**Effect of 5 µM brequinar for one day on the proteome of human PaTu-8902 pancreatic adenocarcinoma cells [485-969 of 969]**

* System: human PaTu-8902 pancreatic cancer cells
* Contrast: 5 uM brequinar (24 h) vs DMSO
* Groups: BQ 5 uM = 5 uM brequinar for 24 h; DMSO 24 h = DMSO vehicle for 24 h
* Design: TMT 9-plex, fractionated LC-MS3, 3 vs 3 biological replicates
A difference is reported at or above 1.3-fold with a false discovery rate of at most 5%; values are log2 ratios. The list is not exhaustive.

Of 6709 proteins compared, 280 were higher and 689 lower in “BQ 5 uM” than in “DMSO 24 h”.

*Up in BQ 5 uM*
* TROAP: +0.4, 3/3 agree
* MPP2: +0.4, 3/3 agree
* CEMIP2: +0.4, 3/3 agree
* SLCO4A1: +0.4, 3/3 agree
* PAXIP1: +0.4, 3/3 agree
* FDXR: +0.4, 3/3 agree
* SCAF1: +0.4, 3/3 agree
* EPHX1: +0.4, 3/3 agree
* CLK4: +0.4, 3/3 agree
* SENP2: +0.4, 3/3 agree
* NHSL3: +0.4, 3/3 agree
* MTA3: +0.4, 3/3 agree
* KCNN4: +0.4, 3/3 agree
* GAA: +0.4, 3/3 agree
* LACTB: +0.4, 3/3 agree
* MAB21L4: +0.4, 3/3 agree
* COG6: +0.4, 3/3 agree
* PHC1: +0.4, 3/3 agree
* AIM1L: +0.4, 3/3 agree
* MARCKSL1: +0.4, 3/3 agree
* SYTL1: +0.4, 3/3 agree
* RAVER2: +0.4, 3/3 agree
* POMGNT2: +0.4, 3/3 agree
* FKBP5: +0.4, 3/3 agree
* METTL14: +0.4, 3/3 agree
* ICAM1: +0.4, 3/3 agree
* TAP1: +0.4, 3/3 agree
* SH3BGRL2: +0.4, 3/3 agree
* SETD6: +0.4, 3/3 agree
* PAPOLA: +0.4, 3/3 agree
* ATP2B4: +0.4, 3/3 agree
* SHROOM1: +0.4, 3/3 agree
* GFER: +0.4, 3/3 agree
* PBXIP1: +0.4, 3/3 agree
* AIFM2: +0.4, 3/3 agree
* COG3: +0.4, 3/3 agree
* BRPF3: +0.4, 3/3 agree
* OAS2: +0.4, 3/3 agree

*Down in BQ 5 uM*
* SH3GL1: -0.6, 3/3 agree
* MPHOSPH10: -0.6, 3/3 agree
* NT5C2: -0.6, 3/3 agree
* USP36: -0.6, 3/3 agree
* CIP2A: -0.6, 3/3 agree
* RPL27: -0.6, 3/3 agree
* HPRT1: -0.6, 3/3 agree
* RPL7A: -0.6, 3/3 agree
* CAPN1: -0.6, 3/3 agree
* TUBB4B: -0.6, 3/3 agree
* CTPS1: -0.6, 3/3 agree
* ATG7: -0.6, 3/3 agree
* GPRC5A: -0.6, 3/3 agree
* ZNF277: -0.6, 3/3 agree
* RPL13: -0.6, 3/3 agree
* KMT5B: -0.6, 3/3 agree
* RPL6: -0.6, 3/3 agree
* ALYREF: -0.6, 3/3 agree
* DDX19A: -0.6, 3/3 agree
* YAP1: -0.6, 3/3 agree
* NLE1: -0.6, 3/3 agree
* MTHFD2: -0.6, 3/3 agree
* C8orf33: -0.6, 3/3 agree
* CFL1: -0.6, 3/3 agree
* TXN: -0.6, 3/3 agree
* DHX37: -0.6, 3/3 agree
* TARS3: -0.6, 3/3 agree
* RBBP7: -0.6, 3/3 agree
* CCDC85C: -0.6, 3/3 agree
* NCAPH: -0.6, 3/3 agree
* KRR1: -0.6, 3/3 agree
* RPL26: -0.6, 3/3 agree
* TRAF2: -0.6, 3/3 agree
* RPS25: -0.6, 3/3 agree
* E2F4: -0.6, 3/3 agree
* RSL24D1: -0.6, 3/3 agree
* EEF1A1: -0.6, 3/3 agree
* FAM193A: -0.6, 3/3 agree
* AARS1: -0.6, 3/3 agree
* ANKRD11: -0.6, 3/3 agree
* ARHGDIB: -0.6, 3/3 agree
* CSRP1: -0.6, 3/3 agree
* SMNDC1: -0.6, 3/3 agree
* PFDN2: -0.6, 3/3 agree
* SMYD3: -0.6, 3/3 agree
* FERMT1: -0.6, 3/3 agree
* PES1: -0.6, 3/3 agree
* CKS2: -0.6, 3/3 agree
* SMG9: -0.6, 3/3 agree
* RPS13: -0.6, 3/3 agree
* IMP3: -0.6, 3/3 agree
* EIF3B: -0.6, 3/3 agree
* CPNE1: -0.6, 3/3 agree
* PAIP1: -0.6, 3/3 agree
* PCYT2: -0.6, 3/3 agree
* CDV3: -0.6, 3/3 agree
* NPRL3: -0.6, 3/3 agree
* LRRN1: -0.6, 3/3 agree
* SMYD2: -0.6, 3/3 agree
* RLIM: -0.6, 3/3 agree
* KLC1: -0.6, 3/3 agree
* HIKESHI: -0.6, 3/3 agree
* MTMR2: -0.6, 3/3 agree
* GRK2: -0.6, 3/3 agree
* GTF3A: -0.6, 3/3 agree
* ANTXR2: -0.6, 3/3 agree
* PFKP: -0.6, 3/3 agree
* RABEP1: -0.6, 3/3 agree
* CNN2: -0.6, 3/3 agree
* DDX21: -0.6, 3/3 agree
* PLK1: -0.6, 3/3 agree
* SEPSECS: -0.6, 3/3 agree
* BRD9: -0.6, 3/3 agree
* RHPN2: -0.6, 3/3 agree
* SYNJ2: -0.6, 3/3 agree
* NCAPG: -0.6, 3/3 agree
* DPYSL2: -0.6, 3/3 agree
* H1-10: -0.6, 3/3 agree
* MYH9: -0.6, 3/3 agree
* ALG13: -0.6, 3/3 agree
* ZNF121: -0.6, 3/3 agree
* ASF1A: -0.6, 3/3 agree
* DRG2: -0.6, 3/3 agree
* TRIP13: -0.6, 3/3 agree
* SLC38A2: -0.6, 3/3 agree
* RRM1: -0.6, 3/3 agree
* UCKL1: -0.6, 3/3 agree
* TRIP10: -0.6, 3/3 agree
* RPL24: -0.5, 3/3 agree
* STMN3: -0.5, 3/3 agree
* PEX5: -0.5, 3/3 agree
* UTP3: -0.5, 3/3 agree
* DIAPH2: -0.5, 3/3 agree
* TTK: -0.5, 3/3 agree
* AAMDC: -0.5, 3/3 agree
* DHX33: -0.5, 3/3 agree
* DDX10: -0.5, 3/3 agree
* DPH6: -0.5, 3/3 agree
* FASN: -0.5, 3/3 agree
* ASH1L: -0.5, 3/3 agree
* DENR: -0.5, 3/3 agree
* ABCE1: -0.5, 3/3 agree
* FAIM: -0.5, 3/3 agree
* RPS7: -0.5, 3/3 agree
* PANK4: -0.5, 3/3 agree
* CTU2: -0.5, 3/3 agree
* ALDOA: -0.5, 3/3 agree
* ENO1: -0.5, 3/3 agree
* SINHCAF: -0.5, 3/3 agree
* CEP55: -0.5, 3/3 agree
* FOXO3: -0.5, 3/3 agree
* RPL27A: -0.5, 3/3 agree
* TRIM16: -0.5, 3/3 agree
* KLHDC4: -0.5, 3/3 agree
* KPNA2: -0.5, 3/3 agree
* IPO5: -0.5, 3/3 agree
* MCTS1: -0.5, 3/3 agree
* TIMM10: -0.5, 3/3 agree
* LZTFL1: -0.5, 3/3 agree
* BCAR1: -0.5, 3/3 agree
* RLIG1: -0.5, 3/3 agree
* BIN1: -0.5, 3/3 agree
* ELMO2: -0.5, 3/3 agree
* RPL19: -0.5, 3/3 agree
* RBL1: -0.5, 3/3 agree
* DNAAF2: -0.5, 3/3 agree
* GSK3B: -0.5, 3/3 agree
* DDX5: -0.5, 3/3 agree
* OTUD6B: -0.5, 3/3 agree
* NUDCD3: -0.5, 3/3 agree
* EIF1AD: -0.5, 3/3 agree
* AKAP12: -0.5, 3/3 agree
* DPYSL3: -0.5, 3/3 agree
* FAR2: -0.5, 3/3 agree
* BIRC6: -0.5, 3/3 agree
* CSTB: -0.5, 3/3 agree
* AMPD3: -0.5, 3/3 agree
* SRGAP1: -0.5, 3/3 agree
* GAB2: -0.5, 3/3 agree
* ELP2: -0.5, 3/3 agree
* NUSAP1: -0.5, 3/3 agree
* RPL21: -0.5, 3/3 agree
* RPS27: -0.5, 3/3 agree
* PDPK1: -0.5, 3/3 agree
* MID1: -0.5, 3/3 agree
* PSMD10: -0.5, 3/3 agree
* FKBP1A: -0.5, 3/3 agree
* USP9X: -0.5, 3/3 agree
* BCAR3: -0.5, 3/3 agree
* DBI: -0.5, 3/3 agree
* AVEN: -0.5, 3/3 agree
* RAP1GDS1: -0.5, 3/3 agree
* GPHN: -0.5, 3/3 agree
* HGH1: -0.5, 3/3 agree
* GSK3A: -0.5, 3/3 agree
* HNRNPC: -0.5, 3/3 agree
* CDC42EP2: -0.5, 3/3 agree
* RASA1: -0.5, 3/3 agree
* ZWILCH: -0.5, 3/3 agree
* IL20RA: -0.5, 3/3 agree
* TCF7L2: -0.5, 3/3 agree
* NAA50: -0.5, 3/3 agree
* PLEK2: -0.5, 3/3 agree
* SH3GLB2: -0.5, 3/3 agree
* SLC1A3: -0.5, 3/3 agree
* RPL38: -0.5, 3/3 agree
* SAPCD2: -0.5, 3/3 agree
* ANKRD28: -0.5, 3/3 agree
* UBA5: -0.5, 3/3 agree
* USP40: -0.5, 3/3 agree
* IL18: -0.5, 3/3 agree
* CDC123: -0.5, 3/3 agree
* RPLP1: -0.5, 3/3 agree
* CAP1: -0.5, 3/3 agree
* NFKBIB: -0.5, 3/3 agree
* TBCD: -0.5, 3/3 agree
* SARNP: -0.5, 3/3 agree
* CDK17: -0.5, 3/3 agree
* TGFBR2: -0.5, 3/3 agree
* PMEPA1: -0.5, 3/3 agree
* GOT1: -0.5, 3/3 agree
* AK4: -0.5, 3/3 agree
* CDK16: -0.5, 3/3 agree
* DNAJB14: -0.5, 3/3 agree
* IMPDH2: -0.5, 3/3 agree
* PPRC1: -0.5, 3/3 agree
* GARS1: -0.5, 3/3 agree
* GFPT1: -0.5, 3/3 agree
* PTPN12: -0.5, 3/3 agree
* MSN: -0.5, 3/3 agree
* SMC4: -0.5, 3/3 agree
* AACS: -0.5, 3/3 agree
* TXNDC17: -0.5, 3/3 agree
* ASNS: -0.5, 3/3 agree
* SMURF2: -0.5, 3/3 agree
* EIF1B: -0.5, 3/3 agree
* MRPS10: -0.5, 3/3 agree
* XPNPEP1: -0.5, 3/3 agree
* ZRANB3: -0.5, 3/3 agree
* ACBD6: -0.5, 3/3 agree
* NEK6: -0.5, 3/3 agree
* CASP5: -0.5, 3/3 agree
* MYO1E: -0.5, 3/3 agree
* ALDH1A3: -0.5, 3/3 agree
* MAP2K2: -0.5, 3/3 agree
* C11orf54: -0.5, 3/3 agree
* DIAPH3: -0.5, 3/3 agree
* TRPC4AP: -0.5, 3/3 agree
* ITFG2: -0.5, 3/3 agree
* DLGAP5: -0.5, 3/3 agree
* PELO: -0.5, 3/3 agree
* DCTN5: -0.5, 3/3 agree
* PRKRIP1: -0.5, 3/3 agree
* PTCD2: -0.5, 3/3 agree
* RAF1: -0.5, 3/3 agree
* POLR1C: -0.5, 3/3 agree
* SPAG9: -0.5, 3/3 agree
* ELP3: -0.5, 3/3 agree
* ARHGAP29: -0.5, 3/3 agree
* AARSD1: -0.5, 3/3 agree
* ALAS1: -0.5, 3/3 agree
* RPS28: -0.5, 3/3 agree
* KLC2: -0.5, 3/3 agree
* RABGGTA: -0.5, 3/3 agree
* TRIM44: -0.5, 3/3 agree
* PAICS: -0.5, 3/3 agree
* PITPNC1: -0.5, 3/3 agree
* PARP4: -0.5, 3/3 agree
* ARHGAP39: -0.5, 3/3 agree
* NUF2: -0.5, 3/3 agree
* RPL30: -0.5, 3/3 agree
* KIF5A: -0.5, 3/3 agree
* CASP4: -0.5, 3/3 agree
* DIAPH1: -0.5, 3/3 agree
* RPL12: -0.5, 3/3 agree
* TNRC6A: -0.5, 3/3 agree
* RPL32: -0.5, 3/3 agree
* PHLPP1: -0.5, 3/3 agree
* CARD11: -0.5, 3/3 agree
* WRN: -0.5, 3/3 agree
* FKBPL: -0.5, 3/3 agree
* GAS6: -0.5, 3/3 agree
* GYG1: -0.5, 3/3 agree
* MLKL: -0.5, 3/3 agree
* STK4: -0.5, 3/3 agree
* ARMC6: -0.5, 3/3 agree
* ARHGAP11A: -0.5, 3/3 agree
* NHLRC2: -0.5, 3/3 agree
* MRTO4: -0.5, 3/3 agree
* CBX5: -0.5, 3/3 agree
* SLC38A1: -0.5, 3/3 agree
* GPATCH4: -0.5, 3/3 agree
* PPP6R1: -0.5, 3/3 agree
* LPP: -0.5, 3/3 agree
* CDK6: -0.5, 3/3 agree
* IVNS1ABP: -0.5, 3/3 agree
* IPO4: -0.5, 3/3 agree
* NKD2: -0.5, 3/3 agree
* TGFB1I1: -0.5, 3/3 agree
* ITPRIPL2: -0.5, 3/3 agree
* RPUSD4: -0.5, 3/3 agree
* EHBP1: -0.5, 3/3 agree
* SMAP1: -0.4, 3/3 agree
* CBL: -0.4, 3/3 agree
* YARS1: -0.4, 3/3 agree
* F3: -0.4, 3/3 agree
* TES: -0.4, 3/3 agree
* EEF1A2: -0.4, 3/3 agree
* RPS6: -0.4, 3/3 agree
* RAPH1: -0.4, 3/3 agree
* CAPNS1: -0.4, 3/3 agree
* CIAO3: -0.4, 3/3 agree
* EIF5: -0.4, 3/3 agree
* ANXA1: -0.4, 3/3 agree
* TOMM70: -0.4, 3/3 agree
* YKT6: -0.4, 3/3 agree
* TUBGCP5: -0.4, 3/3 agree
* RPL14: -0.4, 3/3 agree
* MLLT1: -0.4, 3/3 agree
* ABCF3: -0.4, 3/3 agree
* REXO4: -0.4, 3/3 agree
* PPAT: -0.4, 3/3 agree
* PITPNB: -0.4, 3/3 agree
* APOE: -0.4, 3/3 agree
* SH2D3A: -0.4, 3/3 agree
* CDKN2A: -0.4, 3/3 agree
* SMYD5: -0.4, 3/3 agree
* BCAS3: -0.4, 3/3 agree
* RFWD3: -0.4, 3/3 agree
* RPS24: -0.4, 3/3 agree
* FSCN1: -0.4, 3/3 agree
* ITPK1: -0.4, 3/3 agree
* ITCH: -0.4, 3/3 agree
* CAB39: -0.4, 3/3 agree
* HLCS: -0.4, 3/3 agree
* RELA: -0.4, 3/3 agree
* MAK16: -0.4, 3/3 agree
* RXRA: -0.4, 3/3 agree
* ADSS2: -0.4, 3/3 agree
* RPLP2: -0.4, 3/3 agree
* RASA3: -0.4, 3/3 agree
* COTL1: -0.4, 3/3 agree
* CASP8: -0.4, 3/3 agree
* PFKM: -0.4, 3/3 agree
* CCDC43: -0.4, 3/3 agree
* KIF5B: -0.4, 3/3 agree
* PPM1F: -0.4, 3/3 agree
* STK10: -0.4, 3/3 agree
* ALKBH8: -0.4, 3/3 agree
* IMPACT: -0.4, 3/3 agree
* RRP1: -0.4, 3/3 agree
* CSK: -0.4, 3/3 agree
* NOLC1: -0.4, 3/3 agree
* VSIR: -0.4, 3/3 agree
* RPL18: -0.4, 3/3 agree
* UMPS: -0.4, 3/3 agree
* HBS1L: -0.4, 3/3 agree
* ACP1: -0.4, 3/3 agree
* SRR: -0.4, 3/3 agree
* FNBP1L: -0.4, 3/3 agree
* NOB1: -0.4, 3/3 agree
* CD2AP: -0.4, 3/3 agree
* C7orf25: -0.4, 3/3 agree
* MRNIP: -0.4, 3/3 agree
* S100A6: -0.4, 3/3 agree
* OTUD3: -0.4, 3/3 agree
* PEBP1: -0.4, 3/3 agree
* CAMK1D: -0.4, 3/3 agree
* NSD2: -0.4, 3/3 agree
* NLRP2: -0.4, 3/3 agree
* GSDMD: -0.4, 3/3 agree
* PRKAR1B: -0.4, 3/3 agree
* SH3BGRL: -0.4, 3/3 agree
* NCL: -0.4, 3/3 agree
* CEP41: -0.4, 3/3 agree
* RPS3A: -0.4, 3/3 agree
* EIF4B: -0.4, 3/3 agree
* NDC80: -0.4, 3/3 agree
* ESF1: -0.4, 3/3 agree
* TNK2: -0.4, 3/3 agree
* URGCP: -0.4, 3/3 agree
* BUB1B: -0.4, 3/3 agree
* PAK2: -0.4, 3/3 agree
* INPP4B: -0.4, 3/3 agree
* LASP1: -0.4, 3/3 agree
* LMAN1: -0.4, 3/3 agree
* HSP90AB1: -0.4, 3/3 agree
* TMEM185B: -0.4, 3/3 agree
* ATG2B: -0.4, 3/3 agree
* PRR14L: -0.4, 3/3 agree
* SMAD2: -0.4, 3/3 agree
* SIK2: -0.4, 3/3 agree
* DPH5: -0.4, 3/3 agree
* BUB1: -0.4, 3/3 agree
* ARRDC1: -0.4, 3/3 agree
* IMPDH1: -0.4, 3/3 agree
* ZNF146: -0.4, 3/3 agree
* L3HYPDH: -0.4, 3/3 agree
* DUSP11: -0.4, 3/3 agree
* TIMM8B: -0.4, 3/3 agree
* GRSF1: -0.4, 3/3 agree
* FNBP4: -0.4, 3/3 agree
* PFN2: -0.4, 3/3 agree
* CTPS2: -0.4, 3/3 agree
* USP8: -0.4, 3/3 agree
* TSPYL1: -0.4, 3/3 agree
* RPL31: -0.4, 3/3 agree
* HSPA14: -0.4, 3/3 agree
* SH3GLB1: -0.4, 3/3 agree
* PCF11: -0.4, 3/3 agree
* NUDT15: -0.4, 3/3 agree
* ADRB2: -0.4, 3/3 agree
* ABR: -0.4, 3/3 agree
* PAN3: -0.4, 3/3 agree
* SLU7: -0.4, 3/3 agree
* COMMD2: -0.4, 3/3 agree
* CRIM1: -0.4, 3/3 agree
* SMC2: -0.4, 3/3 agree
* SCG2: -0.4, 3/3 agree
* AAMP: -0.4, 3/3 agree
* RPL34: -0.4, 3/3 agree
* SH3BGRL3: -0.4, 3/3 agree
* SHANK2: -0.4, 3/3 agree
* ARHGEF2: -0.4, 3/3 agree
* SDAD1: -0.4, 3/3 agree
* MTHFD1: -0.4, 3/3 agree
* PGK1: -0.4, 3/3 agree
* DYNLT1: -0.4, 3/3 agree
* VPS37B: -0.4, 3/3 agree
* PPM1B: -0.4, 3/3 agree
* EXT1: -0.4, 3/3 agree
* AIRIM: -0.4, 3/3 agree
* RPL10A: -0.4, 3/3 agree
* SOD1: -0.4, 3/3 agree
* PDCD6IP: -0.4, 3/3 agree
* SRFBP1: -0.4, 3/3 agree
* GABARAPL2: -0.4, 3/3 agree
* COMMD10: -0.4, 3/3 agree
* NF1: -0.4, 3/3 agree
* RPS19: -0.4, 3/3 agree
* IRF6: -0.4, 3/3 agree
* EIF4A1: -0.4, 3/3 agree
* E2F5: -0.4, 3/3 agree
* IFT74: -0.4, 3/3 agree
* VRK2: -0.4, 3/3 agree
* ME1: -0.4, 3/3 agree
* SLC38A10: -0.4, 3/3 agree
* BTF3: -0.4, 3/3 agree
* PBK: -0.4, 3/3 agree
* ROR1: -0.4, 3/3 agree
* SNF8: -0.4, 3/3 agree
* TRIM59-IFT80: -0.4, 3/3 agree
* TSC22D1: -0.4, 3/3 agree
* PRR3: -0.4, 3/3 agree
* RAPGEF6: -0.4, 3/3 agree
* ATP2C2: -0.4, 3/3 agree
* NOP58: -0.4, 3/3 agree
* RPS5: -0.4, 3/3 agree
* RPL23: -0.4, 3/3 agree
* RPS18: -0.4, 3/3 agree
* RPS27A: -0.4, 3/3 agree
* JMJD1C: -0.4, 3/3 agree
* PDCD2L: -0.4, 3/3 agree
* CAPN15: -0.4, 3/3 agree
* BIRC2: -0.4, 3/3 agree
* TCTN3: -0.4, 3/3 agree
* SOS1: -0.4, 3/3 agree
* NCK1: -0.4, 3/3 agree
* MAP4K5: -0.4, 3/3 agree
* PGLS: -0.4, 3/3 agree
* RPS9: -0.4, 3/3 agree
* KDM4B: -0.4, 3/3 agree
* LDLR: -0.4, 3/3 agree
* PPP2R2A: -0.4, 3/3 agree
* MAD2L1: -0.4, 3/3 agree
* ARHGEF18: -0.4, 3/3 agree
* SOX9: -0.4, 3/3 agree
* DNAJC21: -0.4, 3/3 agree
* TNFRSF10D: -0.4, 3/3 agree
* PREP: -0.4, 3/3 agree
* NHP2: -0.4, 3/3 agree
* UBE2O: -0.4, 3/3 agree
* WIPF2: -0.4, 3/3 agree
* PDLIM5: -0.4, 3/3 agree
* EIF3J: -0.4, 3/3 agree
* MIB1: -0.4, 3/3 agree
* CAPN7: -0.4, 3/3 agree